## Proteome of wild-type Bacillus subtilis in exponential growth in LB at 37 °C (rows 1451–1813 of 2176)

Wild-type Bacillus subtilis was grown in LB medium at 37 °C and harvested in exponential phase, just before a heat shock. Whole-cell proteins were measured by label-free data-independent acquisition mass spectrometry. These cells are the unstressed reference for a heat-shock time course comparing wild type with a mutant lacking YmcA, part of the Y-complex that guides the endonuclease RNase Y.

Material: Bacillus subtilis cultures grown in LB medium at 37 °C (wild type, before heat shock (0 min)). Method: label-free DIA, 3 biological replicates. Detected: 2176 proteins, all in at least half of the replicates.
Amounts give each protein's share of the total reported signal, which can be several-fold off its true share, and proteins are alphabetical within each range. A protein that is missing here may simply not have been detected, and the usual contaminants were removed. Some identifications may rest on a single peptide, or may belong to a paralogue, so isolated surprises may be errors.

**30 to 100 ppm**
  Chorismate mutase AroH (aroH)
  Ferri-bacillibactin esterase BesA (besA)
  Aryl-phospho-beta-D-glucosidase BglC (bglC)
  Cytochrome c-550 (cccA)
  Probable metabolite transport protein CsbC (csbC)
  Transcriptional regulatory protein CssR (cssR)
  Sensor histidine kinase CssS (cssS)
  Adenosine 5'-phosphosulfate reductase 1 (cysH)
  HTH-type transcriptional regulator CysL (cysL)
  Transcriptional regulatory protein DesR (desR)
  DNA polymerase III subunit alpha (dnaE)
  Energy-coupling factor transporter ATP-binding protein EcfA1 (ecfA)
  3-ketoacyl-CoA thiolase (fadA)
  Flagellar hook-associated protein 2 (fliD)
  Beta-galactosidase GanA (ganA)
  Glucose 1-dehydrogenase (gdh)
  Minor teichoic acid biosynthesis protein GgaA (ggaA)
  Glycerate kinase (glxK)
  DNA helicase IV (helD)
  Heptaprenyl diphosphate synthase component 2 (hepT)
  DNA polymerase III subunit delta (holA)
  3-hexulose-6-phosphate synthase (hxlA)
  Intracellular proteinase inhibitor (ipi)
  Catalase X (katX)
  HTH-type transcriptional regulator KdgR (kdgR)
  Long-chain-fatty-acid--CoA ligase (lcfA)
  PTS system fructose-specific EIIB component (levE)
  Phosphatidylglycerol--prolipoprotein diacylglyceryl transferase (lgt)
  Lichenan permease IIC component (licC)
  Membrane-bound protein LytA (lytA)
  dTTP/UTP pyrophosphatase (maf)
  NAD-dependent malic enzyme 3 (malS)
  tRNA dimethylallyltransferase (miaA)
  Molybdopterin synthase catalytic subunit (moaE)
  HTH-type transcriptional activator mta (mta)
  Transcriptional regulator MtlR (mtlR)
  2-oxoglutaramate amidase (mtnU)
  N-acetylmuramic acid 6-phosphate etherase (murQ)
  Nitrate reductase alpha chain (narG)
  Nitric oxide synthase oxygenase (nos)
  HTH-type transcriptional regulator NsrR (nsrR)
  Pyrrolidone-carboxylate peptidase (pcp)
  Prephenate dehydratase (pheA)
  Phosphoribosylformylglycinamidine cyclo-ligase (purM)
  Phosphoribosylformylglycinamidine synthase subunit PurS (purS)
  Proline-responsive transcriptional activator PutR (putR)
  Dihydroorotase (pyrC)
  Dihydroorotate dehydrogenase B (NAD(+)), catalytic subunit (pyrD)
  Dihydroorotate dehydrogenase B (NAD(+)), electron transfer subunit (pyrK)
  Quinol oxidase subunit 3 (qoxC)
  Broad specificity amino-acid racemase RacX (racX)
  Ribose operon repressor (rbsR)
  DNA replication and repair protein RecF (recF)
  ATP-dependent DNA helicase RecQ (recQ)
  dTDP-glucose 4,6-dehydratase (rfbB)
  Ribosomal RNA large subunit methyltransferase H (rlmH)
  Small ribosomal subunit protein bS18 (rpsR)
  Ribosome-associated protein quality control protein P2 (rqcP2)
  Replication termination protein (rtp)
  Nuclease SbcCD subunit D (sbcD)
  N-acetylcysteine deacetylase (scmP)
  RNA polymerase sigma factor SigV (sigV)
  Precorrin-2 dehydrogenase (sirC)
  Teichoic acid glycerol-phosphate primase (tagB)
  Probable undecaprenyl-phosphate N-acetylglucosaminyl 1-phosphate transferase (tagO)
  Xylose isomerase (xylA)
  Xylose repressor (xylR)
  Uncharacterized protein YaaL (yaaL)
  Uncharacterized HTH-type transcriptional regulator YazB (yazB)
  Uncharacterized protein YcbR (ycbR)
  Uncharacterized HTH-type transcriptional regulator YceK (yceK)
  Uncharacterized transcriptional regulatory protein YclJ (yclJ)
  Petrobactin import ATP-binding protein YclP (yclP)
  Uncharacterized protein YcsD (ycsD)
  Probable D-lyxose ketol-isomerase (ydaE)
  Uncharacterized protein YdbA (ydbA)
  Type II restriction enzyme BsuMI component YdiR (ydiR)
  Uncharacterized protein YesE (yesE)
  HTH-type transcriptional repressor YetL (yetL)
  Uncharacterized protein YfhD (yfhD)
  Uncharacterized protein YfhH (yfhH)
  Putative protein YfkA (yfkA)
  Multidrug efflux protein YfmO (yfmO)
  Putative multidrug export ATP-binding/permease protein YgaD (ygaD)
  Uncharacterized protein YhaP (yhaP)
  UPF0342 protein YheA (yheA)
  Uncharacterized protein YheG (yheG)
  Uncharacterized acyl--CoA ligase YhfT (yhfT)
  Uncharacterized HTH-type transcriptional regulator YhgD (yhgD)
  DegV domain-containing protein YitS (yitS)
  Uncharacterized protein YjcM (yjcM)
  Uncharacterized protein YjzH (yjzH)
  Putative oligopeptide transport ATP-binding protein YkfD (ykfD)
  Uncharacterized ABC transporter permease YknZ (yknZ)
  Putative gamma-glutamylcyclotransferase YkqA (ykqA)
  Uncharacterized protein YkyB (ykyB)
  Uncharacterized protein YlaL (ylaL)
  UPF0358 protein YlaN (ylaN)
  Uncharacterized protein YlqH (ylqH)
  Uncharacterized protein YmaD (ymaD)
  Uncharacterized protein YmcA (ymcA)
  Uncharacterized protein YneQ (yneQ)
  Uncharacterized UDP-glucosyltransferase YojK (yojK)
  SPbeta prophage-derived uncharacterized protein YomK (yomK)
  SPbeta prophage-derived uncharacterized HTH-type transcriptional regulator YopS (yopS)
  Uncharacterized protein YpeP (ypeP)
  Uncharacterized protein YpgQ (ypgQ)
  Uncharacterized protein YpmA (ypmA)
  Uncharacterized protein YpmS (ypmS)
  Uncharacterized protein YqbC (yqbC)
  Membrane protein YqfB (yqfB)
  Uncharacterized transporter YrhG (yrhG)
  Uncharacterized NAD(P)H oxidoreductase YrkL (yrkL)
  Probable nitronate monooxygenase (yrpB)
  TPR repeat-containing protein YrrB (yrrB)
  TPR repeat-containing protein YsoA (ysoA)
  Putative hydrolase YtaP (ytaP)
  Uncharacterized protein YtlQ (ytlQ)
  Tetraprenyl-beta-curcumene synthase (ytpB)
  ABC transporter ATP-binding protein YtrE (ytrE)
  Putative amino acid transporter YuiF (yuiF)
  Uncharacterized protein YusF (yusF)
  Uncharacterized oxidoreductase YvaG (yvaG)
  Putative sensory transducer protein YvaQ (yvaQ)
  Uncharacterized protein YvbT (yvbT)
  Uncharacterized HTH-type transcriptional regulator YvbU (yvbU)
  Uncharacterized Nudix hydrolase YvcI (yvcI)
  Putative mannose-6-phosphate isomerase YvyI (yvyI)
  Putative aldehyde dehydrogenase YwdH (ywdH)
  Tyrosine-protein phosphatase YwqE (ywqE)
  Toxin YwqJ (ywqJ)
  General stress protein 14 (ywrO)
  Uncharacterized oxidoreductase YxbG (yxbG)
  Uncharacterized esterase YxiM (yxiM)
  Uncharacterized protein YxjH (yxjH)
  Uncharacterized protein YybG (yybG)
  Cell division protein ZapA (zapA)
  High-affinity zinc uptake system ATP-binding protein ZnuC (znuC)
  Zinc-transporting ATPase (zosA)

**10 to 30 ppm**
  Aminoglycoside 6-adenylyltransferase (aadK)
  Biotin carboxylase 2 (accC2)
  Dihydrolipoyl dehydrogenase (acoL)
  Holo-[acyl-carrier-protein] synthase (acpS)
  Acetoin utilization protein AcuA (acuA)
  Probable formaldehyde dehydrogenase AdhA (adhA)
  Glutamate/serine transporter AimA (aimA)
  Putative aldehyde dehydrogenase AldX (aldX)
  Acetolactate synthase (alsS)
  HTH-type transcriptional regulator AnsR (ansR)
  Oligopeptide transport system permease protein AppC (appC)
  Ribulokinase (araB)
  Transcriptional regulator AzlB (azlB)
  FMN-dependent NADPH-azoreductase (azr)
  SPbeta prophage-derived disulfide bond formation protein A (bdbA)
  Putative lipid kinase BmrU (bmrU)
  Cephalosporin-C deacetylase (cah)
  Cell cycle regulator CcrZ (ccrZ)
  Spore crust protein CgeA (cgeA)
  Chemoreceptor glutamine deamidase CheD (cheD)
  Copper-exporting P-type ATPase (copA)
  Putative Na(+)/H(+) antiporter YjbQ (cpaA)
  Peptide transporter CstA (cstA)
  Cytochrome c oxidase subunit 1 (ctaD)
  D-gamma-glutamyl-meso-diaminopimelic acid endopeptidase CwlS (cwlS)
  Bifunctional cytochrome P450/NADPH--P450 reductase 1 (cypD)
  HTH-type transcriptional regulator CzcR (czcR)
  Probable inorganic carbon transporter subunit DabA (dabA)
  Cyclic di-AMP receptor B (darB)
  Uncharacterized oxidoreductase DltE (dltE)
  DNA primase (dnaG)
  Dipicolinate synthase subunit B (dpaB)
  General stress protein 20U (dps)
  Probable D-serine dehydratase (dsdA)
  Glycerol-1-phosphate dehydrogenase [NAD(P)+] (egsA)
  Probable HTH-type transcriptional repressor ExuR (exuR)
  Transcription factor FapR (fapR)
  Sulfur carrier protein FdhD (fdhD)
  Flagellar hook-associated protein 1 (flgK)
  Flagellar biosynthesis protein FlhA (flhA)
  Flagellar biosynthesis protein FlhF (flhF)
  Flagellum-specific ATP synthase (fliI)
  Flagellar motor switch protein FliM (fliM)
  Flagellar protein FliT (fliT)
  2-amino-4-hydroxy-6-hydroxymethyldihydropteridine pyrophosphokinase (folK)
  Metallothiol transferase FosB (fosB)
  Intracellular iron chaperone frataxin (fra)
  HTH-type transcriptional repressor GamR (gamR)
  Galactooligosaccharide-binding protein (ganS)
  Spore germination protein GerM (gerM)
  Glycerophosphodiester phosphodiesterase (glpQ)
  HTH-type transcriptional regulator GlvR (glvR)
  Sorbitol dehydrogenase (gutB)
  Uroporphyrinogen-III synthase (hemD)
  HTH-type transcriptional activator HxlR (hxlR)
  Inosose isomerase (iolI)
  scyllo-inositol 2-dehydrogenase (NAD(+)) (iolX)
  2-dehydro-3-deoxy-D-gluconate 5-dehydrogenase (kduD)
  Potassium transporter KimA (kimA)
  L-lactate permease (lctP)
  Octanoyl-[GcvH]:protein N-octanoyltransferase (lipL)
  Sensory transduction protein LytT (lytT)
  Na(+)-malate symporter (maeN)
  PTS system maltose-specific EIICB component (malP)
  Transcriptional activator protein med (med)
  2-succinylbenzoate--CoA ligase (menE)
  Regulatory protein MgsR (mgsR)
  Putative hydrolase MhqD (mhqD)
  Phosphatidylglycerol lysyltransferase (mprF)
  Metalloregulation DNA-binding stress protein (mrgA)
  Na(+)/H(+) antiporter subunit A (mrpA)
  Na(+)/H(+) antiporter subunit D (mrpD)
  L-glutamine--4-(methylsulfanyl)-2-oxobutanoate aminotransferase (mtnE)
  Uncharacterized carboxylesterase nap (nap)
  Transcriptional regulatory protein NatR (natR)
  Endoribonuclease EndoA (ndoA)
  Aminodeoxychorismate lyase (pabC)
  Phenolic acid decarboxylase PadC (padC)
  Penicillin-binding protein 1F (pbpF)
  Polyketide synthase PksL (pksL)
  Polyketide biosynthesis cytochrome P450 PksS (pksS)
  Glycerol-3-phosphate acyltransferase (plsY)
  Pyrophosphatase PpaX (ppaX)
  Replication restart protein PriA (priA)
  CDP-diacylglycerol--serine O-phosphatidyltransferase (pssA)
  Phosphate import ATP-binding protein PstB 1 (pstB1)
  N5-carboxyaminoimidazole ribonucleotide mutase (purE)
  Amidophosphoribosyltransferase (purF)
  High-affinity proline transporter PutP (putP)
  Epoxyqueuosine reductase (queG)
  Holliday junction resolvase RecU (recU)
  Thiol-disulfide oxidoreductase ResA (resA)
  Ribonuclease Z (rnz)
  Amino-acid permease RocC (rocC)
  Transcriptional activator RocR (rocR)
  Large ribosomal subunit protein bL32 (rpmF)
  Anti-sigma-W factor RsiW (rsiW)
  Ribosomal RNA small subunit methyltransferase I (rsmI)
  PTS system sucrose-specific EIIBC component (sacP)
  Protein SapB (sapB)
  RNA polymerase sigma-54 factor (sigL)
  ECF RNA polymerase sigma factor SigM (sigM)
  SsrA-binding protein (smpB)
  Anti-adapter protein SpxO (spxO)
  Small, acid-soluble spore protein C (sspC/sspA/sspB)
  Thiazole synthase (thiG)
  Thiamine-monophosphate kinase (thiL)
  Methyl-accepting chemotaxis protein TlpC (tlpC)
  tRNA(Met) cytidine acetate ligase (tmcAL)
  HTH-type transcriptional regulator TnrA (tnrA)
  tRNA pseudouridine synthase A (truA)
  Uronate isomerase (uxaC)
  Ribosome protection protein VmlR (vmlR)
  Exodeoxyribonuclease 7 small subunit (xseB)
  Beta-xylosidase (xynB)
  Putative cell wall shaping protein YabE (yabE)
  Carboxylesterase YbfK (ybfK)
  Uncharacterized protein YbyB (ybyB)
  Uncharacterized protein YceB (yceB)
  Uncharacterized protein YcgL (ycgL)
  UPF0703 protein YcgQ (ycgQ)
  Uncharacterized HTH-type transcriptional regulator YczG (yczG)
  Putative acyl--CoA ligase YdaB (ydaB)
  Putative ribosomal N-acetyltransferase YdaF (ydaF)
  Uncharacterized protein YdaN (ydaN)
  Uncharacterized lipoprotein YdeJ (ydeJ)
  Uncharacterized NAD(P)H oxidoreductase YdeQ (ydeQ)
  Uncharacterized HTH-type transcriptional regulator YdfF (ydfF)
  Transcriptional regulatory protein YdfI (ydfI)
  Type II restriction enzyme BsuMI component YdjA (ydjA)
  Uncharacterized protein YdjM (ydjM)
  Uncharacterized protein YeaD (yeaD)
  UPF0316 protein YebE (yebE)
  Uncharacterized N-acetyltransferase YesJ (yesJ)
  Probable siderophore transport system permease protein YfhA (yfhA)
  Uncharacterized MscS family protein YfkC (yfkC)
  General stress protein 17M (yflT)
  Fe(3+)-citrate import ATP-binding protein YfmF (yfmF)
  UPF0421 protein YgaE (ygaE)
  Uncharacterized HTH-type transcriptional regulator YgzD (ygzD)
  Putative amidohydrolase YhaA (yhaA)
  Putative enoyl-CoA hydratase/isomerase YhaR (yhaR)
  Uncharacterized protein YhcI (yhcI)
  Uncharacterized RNA pseudouridine synthase YhcT (yhcT)
  Putative glycerophosphodiester phosphodiesterase YhdW (yhdW)
  Putative polysaccharide deacetylase YheN (yheN)
  Uncharacterized aromatic compound monooxygenase YhjG (yhjG)
  Farnesyl diphosphate phosphatase YisP (yisP)
  Uncharacterized protein YisT (yisT)
  Uncharacterized FAD-linked oxidoreductase YitY (yitY)
  Uncharacterized protein YjcQ (yjcQ)
  Putative Cys-tRNA(Pro)/Cys-tRNA(Cys) deacylase YjdI (yjdI)
  Uncharacterized protein YjgD (yjgD)
  NDP-glycosyltransferase YjiC (yjiC)
  Probable murein peptide carboxypeptidase (ykfA)
  Gamma-D-glutamyl-L-lysine dipeptidyl-peptidase (ykfC)
  Uncharacterized MscS family protein YkuT (ykuT)
  Uncharacterized lipoprotein YkyA (ykyA)
  Regulatory protein YlbF (ylbF)
  UPF0122 protein YlxM (ylxM)
  UPF0749 protein YlxW (ylxW)
  Putative acyl-CoA thioesterase YneP (yneP)
  Uncharacterized N-acetyltransferase YoaA (yoaA)
  Probable oxidoreductase YoaE (yoaE)
  Uncharacterized protein YoaF (yoaF)
  Uncharacterized protein YoaO (yoaO)
  Uncharacterized protein YobT (yobT)
  Cell wall-binding protein YocH (yocH)
  Resolvase homolog YokA (yokA)
  SPbeta prophage-derived uncharacterized protein YokE (yokE)
  SPbeta prophage-derived pesticidal crystal protein-like YokG (yokG)
  Toxin YokI (yokI)
  Immunity protein YokJ (yokJ)
  SPbeta prophage-derived uncharacterized protein YopI (yopI)
  SPbeta prophage-derived uncharacterized protein YopJ (yopJ)
  SPbeta prophage-derived uncharacterized protein YorG (yorG)
  SPbeta prophage-derived uncharacterized protein YosC (yosC)
  Uncharacterized protein YozI (yozI)
  UPF0750 membrane protein YpjC (ypjC)
  Uncharacterized protein YpjQ (ypjQ)
  Uncharacterized protein YpmR (ypmR)
  UPF0398 protein YpsA (ypsA)
  Uncharacterized protein YqhQ (yqhQ)
  Uncharacterized protein YqjL (yqjL)
  Uncharacterized protein YqxK (yqxK)
  Uncharacterized protein YrkN (yrkN)
  Uncharacterized protein YrvD (yrvD)
  UPF0719 transmembrane protein YshE (yshE)
  Polygalacturonan/rhamnogalacturonan-binding protein YtcQ (ytcQ)
  Uncharacterized membrane protein YteJ (yteJ)
  Uncharacterized protein YtkA (ytkA)
  Probable quorum-quenching lactonase YtnP (ytnP)
  Putative metal-sulfur cluster biosynthesis proteins YuaD (yuaD)
  Uncharacterized protein YueI (yueI)
  NADH dehydrogenase-like protein YumB (yumB)
  Uncharacterized metallophosphoesterase YunD (yunD)
  UPF0759 protein YunF (yunF)
  Uncharacterized protein YuxH (yuxH)
  Uncharacterized HTH-type transcriptional regulator YuxN (yuxN)
  Putative uncharacterized protein YvcB (yvcB)
  Uncharacterized acetyltransferase YvcN (yvcN)
  LOG family protein YvdD (yvdD)
  Uncharacterized transcriptional regulatory protein YvfU (yvfU)
  Putative efflux system protein YvrP (yvrP)
  Putative flagellin YvzB (yvzB)
  Putative purine permease YwdJ (ywdJ)
  Uncharacterized protein YwjB (ywjB)
  Uncharacterized protein YwqG (ywqG)
  Uncharacterized protein YwrF (ywrF)
  UPF0741 protein YwzC (ywzC)
  Sensor histidine kinase YxdK (yxdK)
  ABC transporter ATP-binding protein YxdL (yxdL)
  ABC transporter permease protein YxdM (yxdM)
  Uncharacterized protein YxeA (yxeA)
  Protein YxeE (yxeE)
  Penicillin V acylase (yxeI)
  Probable amino-acid import ATP-binding protein YxeO (yxeO)
  Toxin YxiD (yxiD)
  Uncharacterized transcriptional regulatory protein YxjL (yxjL)
  Uncharacterized protein YyaL (yyaL)
  Exodeoxyribonuclease YycJ (yycJ)
  Uncharacterized protein YydC (yydC)
  Probable peptide export ATP-binding protein YydI (yydI)
  Uncharacterized protein YyzM (yyzM)